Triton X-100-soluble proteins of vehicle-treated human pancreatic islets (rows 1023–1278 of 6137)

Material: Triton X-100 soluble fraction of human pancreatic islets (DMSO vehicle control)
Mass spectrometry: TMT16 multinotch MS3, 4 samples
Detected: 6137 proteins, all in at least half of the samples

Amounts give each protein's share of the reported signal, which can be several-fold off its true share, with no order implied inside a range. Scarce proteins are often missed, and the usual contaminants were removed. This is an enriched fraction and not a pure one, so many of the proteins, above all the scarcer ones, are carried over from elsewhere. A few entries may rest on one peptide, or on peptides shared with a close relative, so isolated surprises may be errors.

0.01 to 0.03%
Golgi resident protein GCP60 (ACBD3): usual location: Golgi and mitochondrion; Adenosine kinase (ADK): usual location: nucleus and cytoplasm; Aminoacyl tRNA synthase complex-interacting multifunctional protein 1 (AIMP1): usual location: nucleus and cytoplasm; Aminoacyl tRNA synthase complex-interacting multifunctional protein 2 (AIMP2): usual location: cytoplasm and cytosol; Delta-aminolevulinic acid dehydratase (ALAD): usual location: cytoplasm and cytosol; Aldehyde dehydrogenase X, mitochondrial (ALDH1B1): usual location: mitochondrion; Succinate-semialdehyde dehydrogenase, mitochondrial (ALDH5A1): usual location: mitochondrion; Methylmalonate-semialdehyde/malonate-semialdehyde dehydrogenase [acylating], mitochondrial (ALDH6A1): usual location: mitochondrion; THO complex subunit 4 (ALYREF): usual location: nucleus and cytoplasm; AP-1 complex subunit mu-2 (AP1M2): usual location: Golgi and cytoplasmic vesicle; AP-2 complex subunit beta (AP2B1): usual location: cell membrane and membrane; AP-2 complex subunit mu (AP2M1): usual location: cell membrane and membrane; AP-3 complex subunit beta-1 (AP3B1): usual location: cytoplasmic vesicle and clathrin-coated vesicle membrane.
C->U-editing enzyme APOBEC-2 (APOBEC2); MICOS complex subunit MIC26 (APOO): usual location: mitochondrion and secreted; ADP-ribosylation factor GTPase-activating protein 2 (ARFGAP2): usual location: cytoplasm and Golgi; Arylsulfatase A (ARSA): usual location: endoplasmic reticulum and lysosome; Ubiquitin-like-conjugating enzyme ATG3 (ATG3): usual location: cytoplasm; Copper transport protein ATOX1 (ATOX1); ATP synthase F(0) complex subunit k, mitochondrial (ATP5MK): usual location: mitochondrion; V-type proton ATPase subunit H (ATP6V1H): usual location: cytoplasmic vesicle and clathrin-coated vesicle membrane; BAG family molecular chaperone regulator 5 (BAG5); Transcription factor BTF3 (BTF3): usual location: cytoplasm and nucleus; Mitotic checkpoint protein BUB3 (BUB3): usual location: nucleus and chromosome; Ester hydrolase C11orf54 (C11orf54): usual location: nucleus and cytoplasm; Complement component 1 Q subcomponent-binding protein, mitochondrial (C1QBP): usual location: mitochondrion and nucleus.
Carbonic anhydrase 2 (CA2): usual location: cytoplasm and cell membrane; Calcium-binding protein 39 (CAB39): usual location: cytoplasm; Caprin-1 (CAPRIN1): usual location: cytoplasm and cytoplasmic ribonucleoprotein granule; PAT complex subunit CCDC47 (CCDC47): usual location: endoplasmic reticulum and rough endoplasmic reticulum membrane; CD151 antigen (CD151): usual location: cell membrane; CD44 antigen (CD44): usual location: cell membrane and cell projection; Leukocyte surface antigen CD47 (CD47): usual location: cell membrane; Phosphatidate cytidylyltransferase 2 (CDS2): usual location: endoplasmic reticulum; Protein CDV3 homolog (CDV3): usual location: cytoplasm; Chromodomain-helicase-DNA-binding protein 1-like (CHD1L): usual location: nucleus and chromosome; CDGSH iron-sulfur domain-containing protein 2 (CISD2): usual location: endoplasmic reticulum and mitochondrion; Cytochrome c oxidase assembly factor 3 homolog, mitochondrial (COA3): usual location: mitochondrion; Collagen alpha-3(VI) chain (COL6A3): usual location: secreted and extracellular space.
COP9 signalosome complex subunit 3 (COPS3): usual location: cytoplasm and nucleus; COP9 signalosome complex subunit 6 (COPS6): usual location: nucleus and cytoplasm; COP9 signalosome complex subunit 7a (COPS7A): usual location: cytoplasm and nucleus; COP9 signalosome complex subunit 8 (COPS8): usual location: cytoplasm and nucleus; Coronin-7 (CORO7): usual location: Golgi and cytoplasmic vesicle; Cytochrome c oxidase subunit 6A1, mitochondrial (COX6A1): usual location: mitochondrion; Complexin-2 (CPLX2): usual location: cytoplasm and cytosol; Crk-like protein (CRKL); Cold shock domain-containing protein E1 (CSDE1): usual location: cytoplasm and stress granule; Exportin-2 (CSE1L): usual location: cytoplasm and nucleus; Catenin alpha-1 (CTNNA1): usual location: cytoplasm and cytoskeleton; Lysosomal protective protein (CTSA): usual location: lysosome; Src substrate cortactin (CTTN): usual location: cytoplasm and cytoskeleton.
Drebrin-like protein (DBNL): usual location: cytoplasm and cytoskeleton; Dynactin subunit 3 (DCTN3): usual location: cytoplasm and cytoskeleton; Probable ATP-dependent RNA helicase DDX5 (DDX5): usual location: nucleus and nucleolus; Probable ATP-dependent RNA helicase DDX6 (DDX6): usual location: cytoplasm and p-body; Protein DEK (DEK): usual location: nucleus; DnaJ homolog subfamily C member 3 (DNAJC3): usual location: endoplasmic reticulum; Dynamin-1-like protein (DNM1L): usual location: cytoplasm and cytosol; Dipeptidyl peptidase 3 (DPP3): usual location: cytoplasm and cytosol; Dual specificity protein phosphatase 3 (DUSP3): usual location: nucleus and cytoplasm; Enoyl-CoA delta isomerase 1, mitochondrial (ECI1): usual location: mitochondrion; Eukaryotic translation initiation factor 3 subunit B (EIF3B): usual location: cytoplasm and stress granule; Eukaryotic translation initiation factor 3 subunit D (EIF3D): usual location: cytoplasm; Eukaryotic translation initiation factor 3 subunit F (EIF3F): usual location: cytoplasm.
Eukaryotic translation initiation factor 3 subunit G (EIF3G): usual location: cytoplasm and nucleus; Eukaryotic translation initiation factor 3 subunit H (EIF3H): usual location: cytoplasm; Eukaryotic translation initiation factor 3 subunit K (EIF3K): usual location: nucleus and cytoplasm; Elongin-C (ELOC): usual location: nucleus; Enolase-phosphatase E1 (ENOPH1): usual location: cytoplasm and nucleus; Bis(5'-adenosyl)-triphosphatase ENPP4 (ENPP4): usual location: cell membrane; Alpha-endosulfine (ENSA): usual location: cytoplasm; Epithelial cell adhesion molecule (EPCAM): usual location: lateral cell membrane and cell junction; Erlin-1 (ERLIN1): usual location: endoplasmic reticulum; Protein FAM98B (FAM98B): usual location: nucleus and cytoplasm; F-box only protein 22 (FBXO22): usual location: cytoplasm and nucleus; Peptidyl-prolyl cis-trans isomerase FKBP7 (FKBP7): usual location: endoplasmic reticulum; Protein flightless-1 homolog (FLII): usual location: nucleus and cytoplasm.
Fructosamine-3-kinase (FN3K); Ferritin heavy chain (FTH1): usual location: cytoplasm and lysosome; Ferritin light chain (FTL): usual location: cytoplasmic vesicle and autophagosome; Lysosomal acid glucosylceramidase (GBA1): usual location: lysosome; 1,4-alpha-glucan-branching enzyme (GBE1); Gamma-glutamylcyclotransferase (GGCT); Appetite-regulating hormone (GHRL): usual location: secreted; Beta-galactosidase (GLB1): usual location: lysosome and cytoplasm; Glia maturation factor beta (GMFB); GMP reductase 2 (GMPR2); Guanine nucleotide-binding protein G(o) subunit alpha (GNAO1): usual location: cell membrane and membrane; Guanine nucleotide-binding protein G(I)/G(S)/G(O) subunit gamma-12 (GNG12): usual location: cell membrane; Guanine nucleotide-binding protein G(I)/G(S)/G(O) subunit gamma-2 (GNG2): usual location: cell membrane.
Golgi phosphoprotein 3 (GOLPH3): usual location: Golgi and mitochondrion; Golgi reassembly-stacking protein 2 (GORASP2): usual location: Golgi and endoplasmic reticulum; Aspartate aminotransferase, cytoplasmic (GOT1): usual location: cytoplasm; Phospholipid hydroperoxide glutathione peroxidase GPX4 (GPX4): usual location: mitochondrion and cytoplasm; Growth factor receptor-bound protein 2 (GRB2): usual location: nucleus and cytoplasm; Glutathione S-transferase Mu 1 (GSTM1): usual location: cytoplasm; Glutathione S-transferase theta-2 (GSTT2): usual location: cytoplasm and cytosol; Histidine--tRNA ligase, cytoplasmic (HARS1): usual location: cytoplasm; Hydroxymethylglutaryl-CoA lyase, mitochondrial (HMGCL): usual location: mitochondrion and peroxisome; Non-histone chromosomal protein HMG-14 (HMGN1): usual location: nucleus and cytoplasm; Heterogeneous nuclear ribonucleoprotein D-like (HNRNPDL): usual location: nucleus and cytoplasm; Heterogeneous nuclear ribonucleoprotein U-like protein 1 (HNRNPUL1): usual location: nucleus; Hydroxysteroid dehydrogenase-like protein 2 (HSDL2): usual location: peroxisome and mitochondrion.
Putative heat shock protein HSP 90-beta 4 (HSP90AB4P): usual location: cytoplasm; E3 ubiquitin-protein ligase HUWE1 (HUWE1): usual location: cytoplasm and nucleus; Islet amyloid polypeptide (IAPP): usual location: secreted; Isoleucine--tRNA ligase, mitochondrial (IARS2): usual location: mitochondrion; Isocitrate dehydrogenase [NAD] subunit gamma, mitochondrial (IDH3G): usual location: mitochondrion; IST1 homolog (IST1): usual location: cytoplasmic vesicle and cytoplasm; Inosine triphosphate pyrophosphatase (ITPA): usual location: cytoplasm; ER lumen protein-retaining receptor 2 (KDELR2): usual location: endoplasmic reticulum and Golgi; Lysine-specific histone demethylase 1A (KDM1A): usual location: nucleus and chromosome; Ragulator complex protein LAMTOR1 (LAMTOR1): usual location: lysosome and late endosome membrane; Cytosol aminopeptidase (LAP3): usual location: cytoplasm; Leucine--tRNA ligase, cytoplasmic (LARS1): usual location: cytoplasm; Protein lin-7 homolog C (LIN7C): usual location: cell membrane and basolateral cell membrane.
G-protein coupled receptor-associated protein LMBRD2 (LMBRD2): usual location: cell membrane; Lipoma-preferred partner (LPP): usual location: nucleus and cytoplasm; Leucine-rich repeat-containing protein 47 (LRRC47); Acyl-protein thioesterase 2 (LYPLA2): usual location: cytoplasm; Microtubule-associated protein 1 light chain 3 beta 2 (MAP1LC3B2): usual location: cytoplasmic vesicle and autophagosome membrane; Microtubule-associated protein 1S (MAP1S): usual location: nucleus and cytoplasm; Microtubule-associated protein 2 (MAP2): usual location: cytoplasm and cytoskeleton; NADP-dependent malic enzyme (ME1): usual location: cytoplasm; LRP chaperone MESD (MESD): usual location: endoplasmic reticulum; Methylmalonyl-CoA mutase, mitochondrial (MMUT): usual location: mitochondrion and cytoplasm; MOB kinase activator 1B (MOB1B): usual location: cytoplasm and nucleus; Large ribosomal subunit protein mL37 (MRPL37): usual location: mitochondrion; Large ribosomal subunit protein mL44 (MRPL44): usual location: mitochondrion.
Metallothionein-1G (MT1G); Protein LYRIC (MTDH): usual location: endoplasmic reticulum and nucleus; N-alpha-acetyltransferase 25, NatB auxiliary subunit (NAA25): usual location: cytoplasm; N-acetyl-D-glucosamine kinase (NAGK); Nck-associated protein 1 (NCKAP1): usual location: cell membrane and cell projection; NADH dehydrogenase [ubiquinone] 1 alpha subcomplex subunit 13 (NDUFA13): usual location: mitochondrion and nucleus; NADH dehydrogenase [ubiquinone] 1 alpha subcomplex subunit 5 (NDUFA5): usual location: mitochondrion; NADH dehydrogenase [ubiquinone] 1 alpha subcomplex subunit 9, mitochondrial (NDUFA9): usual location: mitochondrion; NADH dehydrogenase [ubiquinone] iron-sulfur protein 8, mitochondrial (NDUFS8): usual location: mitochondrion; NADH dehydrogenase [ubiquinone] flavoprotein 1, mitochondrial (NDUFV1): usual location: mitochondrion; NADH dehydrogenase [ubiquinone] flavoprotein 2, mitochondrial (NDUFV2): usual location: mitochondrion; Na(+)/H(+) exchange regulatory cofactor NHE-RF1 (NHERF1): usual location: cytoplasm and apical cell membrane; Omega-amidase NIT2 (NIT2): usual location: cytoplasm.
Neural proliferation differentiation and control protein 1 (NPDC1): usual location: membrane; Neuronal pentraxin-2 (NPTX2): usual location: secreted; OCIA domain-containing protein 1 (OCIAD1): usual location: endosome; Polyadenylate-binding protein 4 (PABPC4): usual location: cytoplasm; Protein kinase C and casein kinase substrate in neurons protein 2 (PACSIN2): usual location: cytoplasm and cytoskeleton; Serine/threonine-protein kinase PAK 2 (PAK2): usual location: cytoplasm and nucleus; Pterin-4-alpha-carbinolamine dehydratase (PCBD1): usual location: cytoplasm and nucleus; Protein piccolo (PCLO): usual location: presynaptic active zone; Programmed cell death protein 5 (PDCD5); Pyridoxal-dependent decarboxylase domain-containing protein 1 (PDXDC1); Prefoldin subunit 6 (PFDN6); ATP-dependent 6-phosphofructokinase, liver type (PFKL): usual location: cytoplasm; Phosphoacetylglucosamine mutase (PGM3).
Phosphatidylinositol transfer protein alpha isoform (PITPNA): usual location: cytoplasm and nucleus; Presequence protease, mitochondrial (PITRM1): usual location: mitochondrion; Putative phospholipase B-like 2 (PLBD2): usual location: lysosome; 1-phosphatidylinositol 4,5-bisphosphate phosphodiesterase eta-1 (PLCH1): usual location: cytoplasm and membrane; Plastin-1 (PLS1): usual location: cytoplasm and cell projection; Plastin-3 (PLS3): usual location: cytoplasm; Pyridoxine-5'-phosphate oxidase (PNPO); Protein phosphatase 1A (PPM1A): usual location: nucleus and cytoplasm; Protein phosphatase methylesterase 1 (PPME1); Serine/threonine-protein phosphatase 2A 55 kDa regulatory subunit B alpha isoform (PPP2R2A); Protein arginine N-methyltransferase 1 (PRMT1): usual location: nucleus and nucleoplasm; Pre-mRNA-processing factor 19 (PRPF19): usual location: nucleus and nucleoplasm; Protein PRRC1 (PRRC1): usual location: Golgi and cytoplasm.
Proteasome subunit alpha type-3 (PSMA3): usual location: cytoplasm and nucleus; Proteasome subunit alpha type-5 (PSMA5): usual location: cytoplasm and nucleus; Proteasome subunit beta type-6 (PSMB6): usual location: cytoplasm and nucleus; 26S proteasome non-ATPase regulatory subunit 1 (PSMD1); 26S proteasome non-ATPase regulatory subunit 12 (PSMD12); 26S proteasome non-ATPase regulatory subunit 14 (PSMD14); 26S proteasome non-ATPase regulatory subunit 5 (PSMD5); 26S proteasome non-ATPase regulatory subunit 6 (PSMD6); Ras-related protein Rab-3A (RAB3A): usual location: cytoplasm and cytosol; Ras-related protein Rab-5A (RAB5A): usual location: cell membrane and early endosome membrane; Ran-specific GTPase-activating protein (RANBP1); Rap1 GTPase-activating protein 2 (RAP1GAP2): usual location: cytoplasm and perinuclear region; RNA-binding protein 39 (RBM39): usual location: nucleus.
RNA-binding protein 5 (RBM5): usual location: nucleus; Retinol dehydrogenase 11 (RDH11): usual location: endoplasmic reticulum; Radixin (RDX): usual location: cell membrane and cytoplasm; GTP-binding protein Rheb (RHEB): usual location: endomembrane system and lysosome; Aminopeptidase B (RNPEP): usual location: secreted; Replication protein A 14 kDa subunit (RPA3): usual location: nucleus; Ribosomal protein eL42-like (RPL36AL): usual location: cytoplasm; Small ribosomal subunit protein uS19 (RPS15): usual location: cytoplasm; RuvB-like 2 (RUVBL2): usual location: nucleus and nucleoplasm; Secretory carrier-associated membrane protein 2 (SCAMP2): usual location: Golgi and recycling endosome membrane; Saccharopine dehydrogenase-like oxidoreductase (SCCPDH); Protein transport protein Sec24D (SEC24D): usual location: cytoplasmic vesicle and copii-coated vesicle membrane; Translocation protein SEC62 (SEC62): usual location: endoplasmic reticulum.
Selenoprotein F (SELENOF): usual location: endoplasmic reticulum; Septin-9 (SEPTIN9): usual location: cytoplasm and cytoskeleton; Alpha-1-antichymotrypsin (SERPINA3): usual location: secreted; Endophilin-B1 (SH3GLB1): usual location: cytoplasm and Golgi; Shootin-1 (SHTN1): usual location: perikaryon and cell projection; Nucleotide exchange factor SIL1 (SIL1): usual location: endoplasmic reticulum; Mitochondrial 2-oxoglutarate/malate carrier protein (SLC25A11): usual location: mitochondrion; Mitochondrial glutamate carrier 1 (SLC25A22): usual location: mitochondrion; Proton myo-inositol cotransporter (SLC2A13): usual location: cell membrane; Large neutral amino acids transporter small subunit 2 (SLC7A8): usual location: cell membrane and basolateral cell membrane; SRA stem-loop-interacting RNA-binding protein, mitochondrial (SLIRP): usual location: mitochondrion and nucleus; Alpha-synuclein (SNCA): usual location: cytoplasm and membrane; U1 small nuclear ribonucleoprotein 70 kDa (SNRNP70): usual location: nucleus and nucleoplasm.
Small nuclear ribonucleoprotein E (SNRPE): usual location: cytoplasm and cytosol; Small nuclear ribonucleoprotein G (SNRPG): usual location: cytoplasm and cytosol; Sorting nexin-12 (SNX12): usual location: membrane; Sorting nexin-2 (SNX2): usual location: early endosome membrane and cell projection; Sorting nexin-9 (SNX9): usual location: cytoplasmic vesicle membrane and cell membrane; Signal peptidase complex subunit 3 (SPCS3): usual location: endoplasmic reticulum; Cytospin-A (SPECC1L): usual location: cytoplasm and cytoskeleton; Mitochondrial inner membrane m-AAA protease component paraplegin (SPG7): usual location: mitochondrion; Spectrin alpha chain, non-erythrocytic 1 (SPTAN1): usual location: cytoplasm and cytoskeleton; Spectrin beta chain, non-erythrocytic 1 (SPTBN1): usual location: cytoplasm and cytoskeleton; Proto-oncogene tyrosine-protein kinase Src (SRC): usual location: cell membrane and mitochondrion; Signal recognition particle subunit SRP54 (SRP54): usual location: nucleus and cytoplasm; Signal recognition particle receptor subunit beta (SRPRB): usual location: endoplasmic reticulum.
START domain-containing protein 10 (STARD10): usual location: cell projection and cilium; Signal transducer and activator of transcription 3 (STAT3): usual location: cytoplasm and nucleus; Stomatin-like protein 2, mitochondrial (STOML2): usual location: cell membrane and mitochondrion; Serine-threonine kinase receptor-associated protein (STRAP): usual location: cytoplasm and nucleus; Inactive C-alpha-formylglycine-generating enzyme 2 (SUMF2): usual location: endoplasmic reticulum; Transcription factor A, mitochondrial (TFAM): usual location: mitochondrion; THUMP domain-containing protein 1 (THUMPD1); Thymocyte nuclear protein 1 (THYN1): usual location: nucleus; Transmembrane 9 superfamily member 3 (TM9SF3): usual location: membrane; Transmembrane emp24 domain-containing protein 5 (TMED5): usual location: endoplasmic reticulum and Golgi; Transmembrane protein 263 (TMEM263): usual location: membrane; Lamina-associated polypeptide 2, isoform alpha (TMPO): usual location: nucleus and chromosome; Transportin-1 (TNPO1): usual location: cytoplasm and nucleus.
Target of Myb1 membrane trafficking protein (TOM1): usual location: cytoplasm and endosome membrane; Tropomyosin alpha-1 chain (TPM1): usual location: cytoplasm and cytoskeleton; Tubulin polymerization-promoting protein (TPPP): usual location: Golgi and cytoplasm; Tubulin beta-2A chain (TUBB2A): usual location: cytoplasm and cytoskeleton; Twinfilin-1 (TWF1): usual location: cytoplasm and cytoskeleton; Splicing factor U2AF 65 kDa subunit (U2AF2): usual location: nucleus; Ubiquilin-2 (UBQLN2): usual location: cytoplasm and nucleus; E3 ubiquitin-protein ligase UBR4 (UBR4): usual location: cytoplasm and cytoskeleton; UDP-glucose:glycoprotein glucosyltransferase 1 (UGGT1): usual location: endoplasmic reticulum; Vesicle-associated membrane protein 3 (VAMP3): usual location: early endosome membrane and recycling endosome membrane; Synaptic vesicle membrane protein VAT-1 homolog-like (VAT1L); Prefoldin subunit 3 (VBP1): usual location: cytoplasm and nucleus; Vimentin (VIM): usual location: cytoplasm and cytoskeleton.
Vitamin K epoxide reductase complex subunit 1 (VKORC1): usual location: endoplasmic reticulum; Vacuolar protein sorting-associated protein 26A (VPS26A): usual location: cytoplasm and endosome membrane; Vacuolar protein sorting-associated protein 52 homolog (VPS52): usual location: Golgi and endosome membrane; von Willebrand factor A domain-containing protein 5B2 (VWA5B2); Exportin-1 (XPO1): usual location: cytoplasm and nucleus; Tyrosine--tRNA ligase, cytoplasmic (YARS1): usual location: cytoplasm and nucleus; Y-box-binding protein 1 (YBX1): usual location: cytoplasm and nucleus; 3'-5' RNA helicase YTHDC2 (YTHDC2): usual location: cytoplasm and perinuclear region; CAAX prenyl protease 1 homolog (ZMPSTE24): usual location: endoplasmic reticulum and nucleus.